Title: Protein abundance in the human hepatocellular carcinoma cell line HLE (1 to 253 of 8120)

HLE is a highly dedifferentiated human hepatocellular carcinoma cell line. It comes from the same patient as the HLF line. Untreated cultured cells were lysed whole and analysed by label-free data-independent mass spectrometry. In the source study, HLE was among the lines least sensitive to the antiproliferative effect of interferon-beta.

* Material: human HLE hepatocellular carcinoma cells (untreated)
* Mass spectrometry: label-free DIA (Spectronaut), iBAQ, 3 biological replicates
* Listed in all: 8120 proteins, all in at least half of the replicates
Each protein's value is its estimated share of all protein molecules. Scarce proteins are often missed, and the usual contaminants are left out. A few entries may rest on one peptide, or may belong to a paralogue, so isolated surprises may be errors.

gene,name,amount (%)
H4C1,Histone H4,7.8
ACTB,"Actin, cytoplasmic 1",6
H3C15,Histone H3.2,2.8
EEF1A1,Elongation factor 1-alpha 1,2.5
TUBB4B,Tubulin beta-4B chain,1.7
GAPDH,Glyceraldehyde-3-phosphate dehydrogenase,1.6
VIM,Vimentin,1.2
ENO1,Alpha-enolase,1.2
HSP90AB1,Heat shock protein HSP 90-beta,1
PFN1,Profilin-1,0.94
PPIA,Peptidyl-prolyl cis-trans isomerase A,0.91
PRDX1,Peroxiredoxin-1,0.71
LDHA,L-lactate dehydrogenase A chain,0.69
HSPA8,Heat shock cognate 71 kDa protein,0.61
NPM1,Nucleophosmin,0.59
TUBA1B,Tubulin alpha-1B chain,0.59
MBNL1,Muscleblind-like protein 1,0.59
KRT8,"Keratin, type II cytoskeletal 8",0.56
CFL1,Cofilin-1,0.55
H1-4,Histone H1.4,0.55
ANXA2,Annexin A2,0.53
RPS25,Small ribosomal subunit protein eS25,0.5
TUBB,Tubulin beta chain,0.46
NME2,Nucleoside diphosphate kinase B,0.45
RPS18,Small ribosomal subunit protein uS13,0.42
PKM,Pyruvate kinase PKM,0.42
RPS14,Small ribosomal subunit protein uS11,0.41
KRT18,"Keratin, type I cytoskeletal 18",0.4
TPI1,Triosephosphate isomerase,0.39
H1-5,Histone H1.5,0.38
HSPE1,"10 kDa heat shock protein, mitochondrial",0.37
ALDOA,Fructose-bisphosphate aldolase A,0.37
RPL36,Large ribosomal subunit protein eL36,0.36
TUBB2A,Tubulin beta-2A chain,0.34
RPS28,Small ribosomal subunit protein eS28,0.33
RPL13,Large ribosomal subunit protein eL13,0.33
RPL27,Large ribosomal subunit protein eL27,0.32
HSPD1,"60 kDa heat shock protein, mitochondrial",0.31
RAN,GTP-binding nuclear protein Ran,0.31
PGAM1,Phosphoglycerate mutase 1,0.31
RPSA,Small ribosomal subunit protein uS2,0.31
FKBP1A,Peptidyl-prolyl cis-trans isomerase FKBP1A,0.3
YWHAB,14-3-3 protein beta/alpha,0.3
RPS9,Small ribosomal subunit protein uS4,0.3
LMNA,Prelamin-A/C,0.3
RPS20,Small ribosomal subunit protein uS10,0.29
PTMA,Prothymosin alpha,0.29
RPS3,Small ribosomal subunit protein uS3,0.29
RPS13,Small ribosomal subunit protein uS15,0.27
HNRNPA1,Heterogeneous nuclear ribonucleoprotein A1,0.27
RPLP2,Large ribosomal subunit protein P2,0.27
RPL7A,Large ribosomal subunit protein eL8,0.26
HSPA5,Endoplasmic reticulum chaperone BiP,0.26
RPL6,Large ribosomal subunit protein eL6,0.25
RPL22,Large ribosomal subunit protein eL22,0.25
EIF4A1,Eukaryotic initiation factor 4A-I,0.25
S100A6,Protein S100-A6,0.25
RPL14,Large ribosomal subunit protein eL14,0.25
HNRNPA2B1,Heterogeneous nuclear ribonucleoproteins A2/B1,0.24
CLIC1,Chloride intracellular channel protein 1,0.24
RPS8,Small ribosomal subunit protein eS8,0.24
RPS3A,Small ribosomal subunit protein eS1,0.24
MIF,Macrophage migration inhibitory factor,0.24
EEF2,Elongation factor 2,0.23
ENO2,Gamma-enolase,0.23
RPL10A,Large ribosomal subunit protein uL1,0.23
RPL12,Large ribosomal subunit protein uL11,0.23
RPL4,Large ribosomal subunit protein uL4,0.23
UCHL1,Ubiquitin carboxyl-terminal hydrolase isozyme L1,0.22
TAGLN2,Transgelin-2,0.22
EIF5A,Eukaryotic translation initiation factor 5A-1,0.22
RPL26,Large ribosomal subunit protein uL24,0.22
RPS15A,Small ribosomal subunit protein uS8,0.22
RPL7,Large ribosomal subunit protein uL30,0.22
ATP5F1B,"ATP synthase F(1) complex subunit beta, mitochondrial",0.21
LGALS1,Galectin-1,0.21
RPS16,Small ribosomal subunit protein uS9,0.21
RPS6,Small ribosomal subunit protein eS6,0.2
HNRNPK,Heterogeneous nuclear ribonucleoprotein K,0.2
YWHAZ,14-3-3 protein zeta/delta,0.2
STMN1,Stathmin,0.2
NCL,Nucleolin,0.2
ACTA2,"Actin, aortic smooth muscle",0.2
RPLP1,Large ribosomal subunit protein P1,0.2
EEF1G,Elongation factor 1-gamma,0.2
HSP90AA1,Heat shock protein HSP 90-alpha,0.19
RPS4X,"Small ribosomal subunit protein eS4, X isoform",0.19
RPL27A,Large ribosomal subunit protein uL15,0.19
RPL18,Large ribosomal subunit protein eL18,0.19
RPL29,Large ribosomal subunit protein eL29,0.19
SRSF3,Serine/arginine-rich splicing factor 3,0.19
RPL23A,Large ribosomal subunit protein uL23,0.19
ALDH1A1,Aldehyde dehydrogenase 1A1,0.19
HSPA2,Heat shock-related 70 kDa protein 2,0.19
HMGB1,High mobility group protein B1,0.19
RPL23,Large ribosomal subunit protein uL14,0.18
PGK1,Phosphoglycerate kinase 1,0.18
RPS19,Small ribosomal subunit protein eS19,0.18
RPS27L,Ribosomal protein eS27-like,0.18
RPS17,Small ribosomal subunit protein eS17,0.18
ATP5F1A,"ATP synthase F(1) complex subunit alpha, mitochondrial",0.17
RPL31,Large ribosomal subunit protein eL31,0.17
PPIB,Peptidyl-prolyl cis-trans isomerase B,0.17
RPLP0,Large ribosomal subunit protein uL10,0.17
TKT,Transketolase,0.17
RPS10,Small ribosomal subunit protein eS10,0.17
HSPA9,"Stress-70 protein, mitochondrial",0.17
TMSB10,Thymosin beta-10,0.16
RPL5,Large ribosomal subunit protein uL18,0.16
HNRNPC,Heterogeneous nuclear ribonucleoproteins C1/C2,0.16
SLC25A5,ADP/ATP translocase 2,0.16
RPL11,Large ribosomal subunit protein uL5,0.16
PARK7,Parkinson disease protein 7,0.16
RPL13A,Large ribosomal subunit protein uL13,0.16
RPL35A,Large ribosomal subunit protein eL33,0.16
AHCY,Adenosylhomocysteinase,0.15
POTEI,POTE ankyrin domain family member I,0.15
RPS21,Small ribosomal subunit protein eS21,0.15
RPL38,Large ribosomal subunit protein eL38,0.15
ANXA5,Annexin A5,0.15
RPL35,Large ribosomal subunit protein uL29,0.15
H2AC20,Histone H2A type 2-C,0.15
RPL8,Large ribosomal subunit protein uL2,0.15
RACK1,Small ribosomal subunit protein RACK1,0.15
RPS11,Small ribosomal subunit protein uS17,0.14
EEF1D,Elongation factor 1-delta,0.14
HSP90B1,Endoplasmin,0.14
NAP1L1,Nucleosome assembly protein 1-like 1,0.14
SNRPD2,Small nuclear ribonucleoprotein Sm D2,0.14
RPL30,Large ribosomal subunit protein eL30,0.13
RPL34,Large ribosomal subunit protein eL34,0.13
PDIA3,Protein disulfide-isomerase A3,0.13
YWHAE,14-3-3 protein epsilon,0.13
CCT3,T-complex protein 1 subunit gamma,0.13
PAICS,Bifunctional phosphoribosylaminoimidazole carboxylase/phosphoribosylaminoimidazole succinocarboxamide synthetase,0.13
RPS5,Small ribosomal subunit protein uS7,0.12
NONO,Non-POU domain-containing octamer-binding protein,0.12
PCBP2,Poly(rC)-binding protein 2,0.12
RPS7,Small ribosomal subunit protein eS7,0.12
RPL21,Large ribosomal subunit protein eL21,0.12
TUBB6,Tubulin beta-6 chain,0.12
CCT8,T-complex protein 1 subunit theta,0.12
RPL15,Large ribosomal subunit protein eL15,0.12
RPS2,Small ribosomal subunit protein uS5,0.12
HNRNPU,Heterogeneous nuclear ribonucleoprotein U,0.12
HSPA6,Heat shock 70 kDa protein 6,0.12
TMSB4X,Thymosin beta-4,0.12
PCNA,Proliferating cell nuclear antigen,0.12
RPL10,Large ribosomal subunit protein uL16,0.11
HNRNPH1,Heterogeneous nuclear ribonucleoprotein H,0.11
UBE2V1,Ubiquitin-conjugating enzyme E2 variant 1,0.11
TPM4,Tropomyosin alpha-4 chain,0.11
PDIA6,Protein disulfide-isomerase A6,0.11
EEF1B2,Elongation factor 1-beta,0.11
FLNA,Filamin-A,0.11
S100A10,Protein S100-A10,0.11
CCT2,T-complex protein 1 subunit beta,0.11
PA2G4,Proliferation-associated protein 2G4,0.11
PHB1,Prohibitin 1,0.11
RPL17,Large ribosomal subunit protein uL22,0.11
VDAC1,Non-selective voltage-gated ion channel VDAC1,0.11
RPL24,Large ribosomal subunit protein eL24,0.11
ARHGDIA,Rho GDP-dissociation inhibitor 1,0.1
RPS12,Small ribosomal subunit protein eS12,0.1
RHOA,Transforming protein RhoA,0.1
IMPDH2,Inosine-5'-monophosphate dehydrogenase 2,0.1
MDH2,"Malate dehydrogenase, mitochondrial",0.1
SNRPD3,Small nuclear ribonucleoprotein Sm D3,0.099
STIP1,Stress-induced-phosphoprotein 1,0.099
GSTP1,Glutathione S-transferase P,0.099
PRDX6,Peroxiredoxin-6,0.098
FABP5,Fatty acid-binding protein 5,0.098
RDX,Radixin,0.098
EIF6,Eukaryotic translation initiation factor 6,0.097
COTL1,Coactosin-like protein,0.097
GSTO1,Glutathione S-transferase omega-1,0.096
LRRC59,Leucine-rich repeat-containing protein 59,0.096
ERP29,Endoplasmic reticulum resident protein 29,0.095
CALR,Calreticulin,0.093
SRSF1,Serine/arginine-rich splicing factor 1,0.093
LDHB,L-lactate dehydrogenase B chain,0.091
FUS,RNA-binding protein FUS,0.09
MAPRE1,Microtubule-associated protein RP/EB family member 1,0.09
RPS24,Small ribosomal subunit protein eS24,0.09
SNRPE,Small nuclear ribonucleoprotein E,0.089
SRSF2,Serine/arginine-rich splicing factor 2,0.089
RPL19,Large ribosomal subunit protein eL19,0.089
RAB1B,Ras-related protein Rab-1B,0.089
ACTN1,Alpha-actinin-1,0.088
RPS23,Small ribosomal subunit protein uS12,0.088
SLC25A3,Solute carrier family 25 member 3,0.088
YWHAQ,14-3-3 protein theta,0.087
YBX1,Y-box-binding protein 1,0.085
RAC1,Ras-related C3 botulinum toxin substrate 1,0.085
CYCS,Cytochrome c,0.084
RPS29,Small ribosomal subunit protein uS14,0.084
HMGA2,High mobility group protein HMGI-C,0.084
TBCA,Tubulin-specific chaperone A,0.083
UBE2N,Ubiquitin-conjugating enzyme E2 N,0.083
PCBP1,Poly(rC)-binding protein 1,0.083
PABPC1,Polyadenylate-binding protein 1,0.083
PHB2,Prohibitin-2,0.082
RPL3,Large ribosomal subunit protein uL3,0.082
RPL32,Large ribosomal subunit protein eL32,0.082
AHNAK,Neuroblast differentiation-associated protein AHNAK,0.082
CCT4,T-complex protein 1 subunit delta,0.082
CCT6A,T-complex protein 1 subunit zeta,0.081
XRCC6,X-ray repair cross-complementing protein 6,0.08
P4HB,Protein disulfide-isomerase,0.08
LASP1,LIM and SH3 domain protein 1,0.08
SYNCRIP,Heterogeneous nuclear ribonucleoprotein Q,0.08
HMGB2,High mobility group protein B2,0.08
RPL9,Large ribosomal subunit protein uL6,0.079
RPL28,Large ribosomal subunit protein eL28,0.079
MDH1,"Malate dehydrogenase, cytoplasmic",0.079
MYH9,Myosin-9,0.079
ANXA1,Annexin A1,0.078
PTGES3,Prostaglandin E synthase 3,0.078
PEBP1,Phosphatidylethanolamine-binding protein 1,0.078
ACTBL2,Beta-actin-like protein 2,0.078
VDAC2,Non-selective voltage-gated ion channel VDAC2,0.077
TUBB1,Tubulin beta-1 chain,0.076
TCP1,T-complex protein 1 subunit alpha,0.076
RPS26,Small ribosomal subunit protein eS26,0.074
SUMO2,Small ubiquitin-related modifier 2,0.074
DDX5,Probable ATP-dependent RNA helicase DDX5,0.074
WDR1,WD repeat-containing protein 1,0.073
CAPZA1,F-actin-capping protein subunit alpha-1,0.072
DDX39B,Spliceosome RNA helicase DDX39B,0.072
SRSF7,Serine/arginine-rich splicing factor 7,0.072
PSMA7,Proteasome subunit alpha type-7,0.072
RPL36AL,Ribosomal protein eL42-like,0.072
SET,Protein SET,0.072
VAT1,Synaptic vesicle membrane protein VAT-1 homolog,0.071
VCP,Transitional endoplasmic reticulum ATPase,0.071
HNRNPD,Heterogeneous nuclear ribonucleoprotein D0,0.07
ARF3,ADP-ribosylation factor 3,0.069
HNRNPM,Heterogeneous nuclear ribonucleoprotein M,0.069
SUB1,Activated RNA polymerase II transcriptional coactivator p15,0.069
GDI2,Rab GDP dissociation inhibitor beta,0.068
CAPZB,F-actin-capping protein subunit beta,0.067
SFPQ,"Splicing factor, proline- and glutamine-rich",0.067
SNRPD1,Small nuclear ribonucleoprotein Sm D1,0.067
PRDX3,"Thioredoxin-dependent peroxide reductase, mitochondrial",0.067
DSTN,Destrin,0.067
CAP1,Adenylyl cyclase-associated protein 1,0.066
HMGA1,High mobility group protein HMG-I/HMG-Y,0.066
G3BP1,Ras GTPase-activating protein-binding protein 1,0.066
KPNA2,Importin subunit alpha-1,0.066
H3-7,Histone H3-7,0.066
ST13,Hsc70-interacting protein,0.066
CCT7,T-complex protein 1 subunit eta,0.065
GLO1,Lactoylglutathione lyase,0.065

Vimentin is among the ten most abundant proteins, and the epithelial keratins 8 and 18 are also abundant. This mixed intermediate-filament profile fits the dedifferentiated, partly mesenchymal character of the line.